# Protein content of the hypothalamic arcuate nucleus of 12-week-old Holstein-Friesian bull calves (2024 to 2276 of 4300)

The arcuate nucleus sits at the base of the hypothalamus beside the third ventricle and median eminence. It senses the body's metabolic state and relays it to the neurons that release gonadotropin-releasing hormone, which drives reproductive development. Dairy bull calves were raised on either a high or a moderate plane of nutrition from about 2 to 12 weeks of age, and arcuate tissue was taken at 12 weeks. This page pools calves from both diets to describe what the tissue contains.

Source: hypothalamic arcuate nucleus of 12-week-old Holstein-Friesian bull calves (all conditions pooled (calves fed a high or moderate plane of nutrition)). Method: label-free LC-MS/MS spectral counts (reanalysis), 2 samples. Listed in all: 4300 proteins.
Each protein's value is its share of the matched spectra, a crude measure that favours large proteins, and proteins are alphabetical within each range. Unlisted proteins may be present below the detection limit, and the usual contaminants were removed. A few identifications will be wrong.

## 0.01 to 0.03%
A0A7S6NJ43 (MHC class I antigen); AARSD1 (Alanyl-tRNA editing protein Aarsd1) [Q32LK1]; ABI1 (Abl interactor 1) [A0AAA9U0N9]; ACBD3 (Golgi resident protein GCP60) [F1MRE5]; ACOT13 (Acyl-coenzyme A thioesterase 13) [F6QGE6]; ADAP1 (ArfGAP with dual PH domains 1) [A0AAA9TDE4]; ADSS2 (Adenylosuccinate synthetase isozyme 2) [A7MBG0]; AEBP1 (Adipocyte enhancer-binding protein 1) [F1N1C7]; AGO2 (Protein argonaute-2) [Q6QME8]; AHCYL2 (Adenosylhomocysteinase 3) [A6QLP2]; API5 (Apoptosis inhibitor 5) [E1BEI0]; APOO (MICOS complex subunit MIC26) [Q148H0]; ARL2 (ADP-ribosylation factor-like protein 2) [Q2TA37]; ARPC5 (Actin-related protein 2/3 complex subunit 5) [Q3SYX9]; ARPC5L (Actin-related protein 2/3 complex subunit 5-like protein) [Q5E963]; ARVCF (ARVCF delta catenin family member) [A0A3Q1LPQ8]; ATAD1 (Outer mitochondrial transmembrane helix translocase) [F6QV99]; ATE1 (Arginyl-tRNA--protein transferase 1) [A0AAA9SIF0]; ATG7 (Ubiquitin-like modifier-activating enzyme ATG7) [A0AAA9T663]; ATP6V1G2 (V-type proton ATPase subunit G 2) [Q0VCV6]; ATP9A (Phospholipid-transporting ATPase) [A0A3Q1MTS5]; BCR (BCR activator of RhoGEF and GTPase) [A0A3Q1M4M7]; BPHL (Biphenyl hydrolase like) [F1MFG7]; BRK1 (Protein BRICK1) [A8YXX8]; C2CD2L (C2CD2L protein) [A7Z071]; C9 (Complement component C9) [Q3MHN2]; CAMK2G (calcium/calmodulin-dependent protein kinase) [A0A3Q1NKC2]; CAPN6 (Calpain-6) [E1BJ18].
CAPS (Calcyphosin) [Q0VCC0]; CDH11 (Cadherin 11) [A2VDQ6]; CIAPIN1 (Anamorsin) [Q5EAC7]; CIP29 (SAP domain-containing ribonucleoprotein) [Q2TBX1]; CIRBP (Cold-inducible RNA-binding protein) [A0AAA9RVN6]; CLCC1 (Chloride channel CLIC-like protein 1) [Q1LZF8]; CLGN (Calmegin) [Q3SYT6]; CNIH2 (small monomeric GTPase) [A0A3Q1LUP7]; COLGALT1 (Procollagen galactosyltransferase 1) [A5PK45]; COPG2 (Coatomer subunit gamma-2) [A2VE21]; COPS7A (COP9 signalosome subunit 7A) [A0AAA9SGI8]; CORO7 (Coronin-7) [Q0V8F1]; COTL1 (Coactosin-like protein) [Q2HJ57]; COX15 (Heme A synthase COX15) [Q08DG6]; CSAD (Cysteine sulfinic acid decarboxylase) [A0AAA9T8U5]; CSPG4 (Chondroitin sulfate proteoglycan 4) [F1MY84]; CUTA (Protein CutA) [P69678]; CXADR (Coxsackievirus and adenovirus receptor homolog) [Q8WMV3]; CYB5A (Cytochrome b5) [P00171]; DAB2 (DAB adaptor protein 2) [F1N371]; DCLK2 (non-specific serine/threonine protein kinase) [A0A3Q1LRL3]; DCUN1D1 (DCN1-like protein) [A0A3Q1MAB7]; DCXR (L-xylulose reductase) [Q1JP75]; DDI2 (DNA damage inducible 1 homolog 2) [G3MYQ6]; DENR (Density-regulated protein) [Q2HJ47]; DERA (Deoxyribose-phosphate aldolase) [Q3T0V9]; DIABLO (Diablo IAP-binding mitochondrial protein) [A0AAA9T9X9]; DMAC2L (ATP synthase subunit s, mitochondrial) [P22027].
DMXL1 (Dmx like 1) [A0A3Q1NC20]; EIF2B1 (Translation initiation factor eIF2B subunit alpha) [Q0IIF2]; EIF3M (Eukaryotic translation initiation factor 3 subunit M) [Q3T148]; EML4 (Echinoderm microtubule-associated protein-like 4) [A0AAA9S0H3]; ENDOD1 (ENDOD1 protein) [A7YY77]; ENOPH1 (Enolase-phosphatase E1) [Q0VD27]; EPB41L5 (Band 4.1-like protein 5) [Q58CU2]; ERBIN (Erbin) [E1BKT3]; ERH (Enhancer of rudimentary homolog) [Q3SZC0]; FABP7 (Fatty acid-binding protein, brain) [Q09139]; FAF1 (Fas associated factor 1) [A0A3Q1MGZ7]; FAF2 (FAS-associated factor 2) [Q2HJD0]; FAM98B (Family with sequence similarity 98 member B) [A0AAA9T5P2]; FKBP1A (Peptidyl-prolyl cis-trans isomerase FKBP1A) [P18203]; FKBP5 (peptidylprolyl isomerase) [G3MXV0]; FMOD (Fibromodulin) [P13605]; FN1 (Fibronectin) [P07589]; FREM2 (FRAS1-related extracellular matrix protein 2) [F1MFH3]; GAA (Lysosomal alpha-glucosidase) [Q9MYM4]; GAD2 (Glutamate decarboxylase 2) [F1N6X2]; GAS7 (Growth arrest-specific protein 7) [A0A3Q1M5P1]; GCDH (Glutaryl-CoA dehydrogenase, mitochondrial) [Q2KHZ9]; GLMN (Glomulin, FKBP associated protein) [E1BA27]; GLTP (Glycolipid transfer protein) [P68265]; GPX4 (Phospholipid hydroperoxide glutathione peroxidase) [Q9N2J2]; GUSB (Beta-glucuronidase) [A3KMY8]; GYG1 (glycogenin glucosyltransferase) [A0A3Q1M6X0]; H1-5 (H1.5 linker histone, cluster member) [A0AAA9S219].
HAPLN1 (Hyaluronan and proteoglycan link protein 1) [P55252]; HMGCS1 (Hydroxymethylglutaryl-CoA synthase) [F6RJG0]; HPCAL4 (Hippocalcin-like protein 4) [P29104]; HSDL1 (Inactive hydroxysteroid dehydrogenase-like protein 1) [A5PJF6]; INPP4A (Inositol polyphosphate-4-phosphatase type I A) [E1B820]; IQSEC1 (IQ motif and Sec7 domain ArfGEF 1) [A0AAA9TXB2]; IRF2BPL (Interferon regulatory factor 2 binding protein like) [A0ABI0NYR9]; ITGA1 (Integrin alpha-1) [F1MMN6]; KPNA6 (Importin subunit alpha-7) [Q0V7M0]; LACTB (Serine beta-lactamase-like protein LACTB, mitochondrial) [P83095]; LBR (Delta(14)-sterol reductase LBR) [A0AAA9TNW6]; LGALS3 (Galectin) [A6QLZ0]; LGALSL (Galectin) [A0A3Q1MR14]; LHPP (Phospholysine phosphohistidine inorganic pyrophosphate phosphatase) [Q0VD18]; LIN7A (Protein lin-7 homolog A) [Q32LM6]; LMAN2L (VIP36-like protein) [Q2HJD1]; LRRC57 (Leucine-rich repeat-containing protein 57) [A0AAF6DM03]; LSM4 (U6 snRNA-associated Sm-like protein LSm4) [Q3ZBK6]; LUC7L2 (Luc7-like protein) [A0AAA9TXR2]; Man2 (MHC class I antigen) [O77977]; MANF (Mesencephalic astrocyte-derived neurotrophic factor) [P80513]; MAP1LC3A (Microtubule-associated protein 1 light chain 3 alpha) [Q2HJ23]; MAP7D1 (MAP7 domain containing 1) [A0A3Q1LNR7]; MARCKSL1 (MARCKS-related protein) [Q0VBZ9]; MCAM (Cell surface glycoprotein MUC18) [E1BHQ9]; MCU (Calcium uniporter protein) [A0AAA9SGL4]; MELTF (Melanotransferrin) [E1BG25]; MICAL3 ([F-actin]-monooxygenase MICAL3) [G3MWR8].
MMS19 (MMS19 nucleotide excision repair protein homolog) [E1BP36]; MOV10 (Putative helicase MOV-10) [Q0V8H6]; MRC2 (C-type mannose receptor 2) [A0A3Q1M5H7]; MRE11 (Double-strand break repair protein) [A0AAA9TNG2]; MT-ATP8 (ATP synthase F(0) complex subunit 8) [P03929]; MT-ND5 (NADH-ubiquinone oxidoreductase chain 5) [P03920]; MTA1 (Metastasis associated 1) [A0AAA9T4K1]; MYO1E (Myosin IE) [A0AAA9S635]; NCAN (Neurocan core protein) [F1N2Y8]; NCBP1 (Nuclear cap binding protein subunit 1) [A0AAA9RYB6]; NDEL1 (Nuclear distribution protein nudE-like 1) [G3N184]; NDRG3 (Protein NDRG3) [A7MB28]; NDUFA2 (NADH dehydrogenase [ubiquinone] 1 alpha subcomplex subunit 2) [Q02370]; NDUFB11 (NADH dehydrogenase [ubiquinone] 1 beta subcomplex subunit 11, mitochondrial) [Q8HXG5]; NDUFS6 (NADH dehydrogenase [ubiquinone] iron-sulfur protein 6, mitochondrial) [P23934]; NEDD8 (Ubiquitin-like protein NEDD8) [P61282]; NEGR1 (Neuronal growth regulator 1) [A0A3Q1MKY1]; NEK7 (NEK6-subfamily protein kinase) [A0AAA9TMM9]; NEO1 (Neogenin) [F1MNL4]; NMT1 (Glycylpeptide N-tetradecanoyltransferase 1) [P31717]; NOVA1 (NOVA alternative splicing regulator 1) [A0AAA9RUX3]; NPLOC4 (NPL4 homolog, ubiquitin recognition factor) [F1N7U2]; NQO2 (Ribosyldihydronicotinamide dehydrogenase [quinone]) [Q3SZT2]; NUDT14 (Uridine diphosphate glucose pyrophosphatase NUDT14) [Q05B60]; NUDT16 (U8 snoRNA-decapping enzyme) [A1A4Q9]; NUP133 (Nuclear pore complex protein Nup133) [F1MM55]; OARD1 (ADP-ribose glycohydrolase OARD1) [Q1LZ74]; OGDHL (2-oxoglutarate dehydrogenase-like, mitochondrial) [A0A3Q1MWU4].
ORM1 (Alpha-1-acid glycoprotein) [Q3SZR3]; OSCP1 (Protein OSCP1) [Q29S00]; PABPC4 (Polyadenylate-binding protein) [F6RN21]; PAK1 (Serine/threonine-protein kinase PAK 1) [Q08E52]; PALS1 (Protein PALS1) [A0A3Q1LY00]; PCNP (PEST proteolytic signal-containing nuclear protein) [Q32PF3]; PDK2 (Protein-serine/threonine kinase) [Q29RH8]; PDLIM4 (PDZ and LIM domain protein 4) [Q3T005]; PEX14 (Peroxisomal membrane protein PEX14) [A0AAA9S740]; PEX19 (Peroxisomal biogenesis factor 19) [Q3SZD1]; PGAM5 (Serine/threonine-protein phosphatase PGAM5, mitochondrial) [E1BIE7]; PGRMC2 (Membrane-associated progesterone receptor component 1) [F6QJJ8]; PI4K2A (Phosphatidylinositol 4-kinase type 2) [A6QLN5]; PIN1 (Peptidyl-prolyl cis-trans isomerase NIMA-interacting 1) [Q5BIN5]; PIP5K1C (Phosphatidylinositol-4-phosphate 5-kinase type 1 gamma) [A0A3Q1MBL1]; PLBD2 (Putative phospholipase B-like 2) [Q2KIY5]; PLCL1 (Phosphoinositide phospholipase C) [A0A3Q1MTC3]; PLOD3 (procollagen-lysine 5-dioxygenase) [F1MET0]; PLPP3 (Phospholipid phosphatase 3) [Q3SZE3]; PMCH (Pro-MCH) [A1Z2Z3]; POLR2A (DNA-directed RNA polymerase II subunit RPB1) [G3MZY8]; PPP1R12C (Protein phosphatase 1 regulatory subunit) [A0A3Q1LWP2]; PPP3CB (Serine/threonine-protein phosphatase) [A0A3Q1N325]; PRKAG2 (Protein kinase AMP-activated non-catalytic subunit gamma 2) [A0A3Q1MSS5]; PRPF40A (Pre-mRNA processing factor 40 homolog A) [G3MXT3]; PRPSAP2 (Phosphoribosyl pyrophosphate synthase-associated protein 2) [A2VDS0]; PSMD9 (26S proteasome non-ATPase regulatory subunit 9) [Q3SZ19]; Q2KIT0 (Protein HP-20 homolog).
QKI (KH domain-containing RNA-binding protein QKI) [Q5W9D7]; RAB11FIP5 (Rab11 family-interacting protein 5) [E1BNE5]; RAB3B (Ras-related protein Rab-3B) [P10948]; RAB4B (Ras-related protein Rab-4) [A0AAA9SK55]; RAB5B (RAB5B, member RAS onco family) [F1MNI4]; RAB5C (Ras-related protein Rab-5C) [Q58DS9]; RAB8A (Ras-related protein Rab-8A) [A4FV54]; RAD21 (Double-strand-break repair protein rad21 homolog) [Q3SWX9]; RAD23A (UV excision repair protein RAD23 homolog A) [A3KMV2]; RAD50 (DNA repair protein RAD50) [G3X6W2]; RANBP3 (Ran-binding protein 3) [A0A3Q1LX08]; RBM3 (RNA binding motif protein 3) [F6RBQ9]; RCN3 (Reticulocalbin-3) [Q2KJ39]; REEP5 (Receptor expression-enhancing protein 5) [Q29RM3]; RIC8A (Chaperone Ric-8A) [Q5E9J8]; RMDN1 (Regulator of microtubule dynamics protein 1) [Q32KL4]; RMDN3 (Regulator of microtubule dynamics protein 3) [Q1JQC5]; RPL13 (Large ribosomal subunit protein eL13) [Q56JZ1]; RPL23 (Large ribosomal subunit protein uL14) [Q3T057]; RPRD1B (Regulation of nuclear pre-mRNA domain-containing protein) [A0A3Q1MWX6]; RPS19 (Small ribosomal subunit protein eS19) [Q32PD5]; RRAGA (Ras-related GTP-binding protein A) [Q3SX43]; SAFB2 (Scaffold attachment factor B2) [A0AAA9S1Z4]; SCAMP3 (Secretory carrier-associated membrane protein 3) [Q58DR5]; SCARB2 (Scavenger receptor class B member 2) [A0A3S5ZPN6]; SCCPDH (Saccharopine dehydrogenase-like oxidoreductase) [Q3T067]; SDR39U1 (Epimerase family protein SDR39U1) [Q17QH8]; SEC23B (Protein transport protein Sec23B) [Q3SZN2].
SFXN3 (Sideroflexin-3) [A6QP55]; SH3PXD2B (SH3 and PX domain-containing protein 2B) [A0A3Q1LVH9]; SLC12A4 (Solute carrier family 12 member 4) [E1BCI8]; SLC1A4 (Neutral amino acid transporter A) [A2VDL4]; SLC27A1 (Long-chain fatty acid transport protein 1) [Q3ZKN0]; SLC44A1 (Choline transporter-like protein) [A0AAA9T4C9]; SMARCE1 (SWI/SNF-related matrix-associated actin-dependent regulator of chromatin subfamily E member 1) [A5PKF6]; SNTA1 (Alpha-1-syntrophin) [Q0P5E6]; SRGAP2 (SLIT-ROBO Rho GTPase-activating protein 2) [A0A3Q1LMM5]; STAU2 (Double-stranded RNA-binding protein Staufen homolog 2) [A0A3Q1M011]; STK4 (Serine/threonine-protein kinase 4) [Q5E9L6]; SYN3 (Synapsin III) [A0A3Q1M8V8]; SYNPO (Synaptopodin) [E1BA93]; SYPL1 (Synaptophysin like 1) [A0A3S5ZPC1]; SYT12 (Synaptotagmin-12) [E1BEH9]; SYT5 (Synaptotagmin-5) [A4IFJ2]; TARDBP (TAR DNA-binding protein 43) [G3MX91]; TBK1 (Serine/threonine-protein kinase TBK1) [A0AAA9TWW0]; TBL1XR1 (F-box-like/WD repeat-containing protein TBL1XR1) [A0A3Q1LYN1]; TECR (Very-long-chain enoyl-CoA reductase) [Q3ZCD7]; TES (Testin) [Q2YDE9]; TFAM (Transcription factor A, mitochondrial) [Q0II87]; THEM4 (Acyl-coenzyme A thioesterase THEM4) [A1A4L1]; TM9SF3 (Transmembrane 9 superfamily member) [E1BMF1]; TMED7 (Transmembrane p24 trafficking protein 7) [A0AAA9T3B1]; TMX4 (TMX4 protein) [A6H732]; TOMM22 (Mitochondrial import receptor subunit TOM22 homolog) [A6QPI6]; TOR1A (Torsin-1A) [A0A3Q1MQM0].
TPM4 (Tropomyosin alpha-4 chain) [A6QR15]; TRA2B (Transformer-2 protein homolog beta) [Q3ZBT6]; TRAPPC4 (Trafficking protein particle complex subunit 4) [Q2TBL9]; TRIOBP (TRIO and F-actin binding protein) [F6RV75]; TSC1 (TSC complex subunit 1) [A0AAA9SWW0]; TSHR (Thyrotropin receptor) [Q27987]; TUBA8 (Tubulin alpha-8 chain) [Q2HJB8]; TUBG2 (Tubulin gamma-2 chain) [Q32KM1]; TXNDC12 (Thioredoxin domain-containing protein 12) [Q5E936]; TXNRD2 (Thioredoxin reductase 2, mitochondrial) [Q9N2I8]; U2AF2 (Splicing factor U2AF subunit) [Q24JZ8]; UBA5 (Ubiquitin-like modifier-activating enzyme 5) [A7MAZ3]; UBE2I (Ubiquitin conjugating enzyme E2 I) [A0AAA9T6Q2]; UBE2M (NEDD8-conjugating enzyme Ubc12) [A3KN22]; UBQLN2 (Ubiquilin 2) [G5E628]; UBXN7 (UBX domain-containing protein 7) [F1MUA8]; USP39 (Ubiquitin carboxyl-terminal hydrolase 39) [A6QQX8]; VPS16 (Vacuolar protein sorting-associated protein 16 homolog) [Q5E9L7]; VPS29 (Vacuolar protein sorting-associated protein 29) [Q3T0M0]; VPS36 (Vacuolar protein-sorting-associated protein 36) [A5PK00]; VPS39 (VPS39 subunit of HOPS complex) [E1BM41]; VPS50 (VPS50 subunit of EARP/GARPII complex) [F1ML08]; WASHC3 (WASH complex subunit 3) [Q05B58]; WDR11 (WD repeat-containing protein 11) [A0AAA9TZ92]; WDR37 (WD repeat-containing protein 37) [A0ABI0NSG5]; WDR82 (WD repeat-containing protein 82) [A7Z085]; WDR91 (WD repeat-containing protein 91) [Q2HJE1]; ZNF512 (Zinc finger protein 512) [A4FV61].
ZYX (Zyxin) [F6PUM3].